Rattus norvegicus Gys2 (Glycogen [starch] synthase, liver) [P17625]

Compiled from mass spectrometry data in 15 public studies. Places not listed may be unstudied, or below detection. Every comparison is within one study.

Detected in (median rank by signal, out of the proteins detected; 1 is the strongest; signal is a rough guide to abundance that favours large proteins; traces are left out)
- liver | #930 of 3300 (13 studies, middle half 780 to 1200)
- lung | #1100 of 2700 (1 study)
- primary hepatocytes | #1500 of 2200 (1 study)

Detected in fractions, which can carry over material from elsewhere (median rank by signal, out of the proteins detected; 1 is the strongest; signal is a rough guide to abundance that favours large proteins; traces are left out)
- liver, microsomes | #530 of 5400 (1 study)

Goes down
- pregnancy (day 18 of gestation) vs non-pregnant, in liver of adult female Wistar rats: 1.6-fold (n=7)

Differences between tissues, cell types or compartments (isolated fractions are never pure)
- kidney vs lung, in Rattus norvegicus: quantified only in lung (n=8, technical repeats)
- liver vs brain, in Rattus norvegicus: quantified only in liver (n=8, technical repeats)
- testis vs liver, both fresh frozen, in Rattus norvegicus: quantified only in liver frozen (n=4)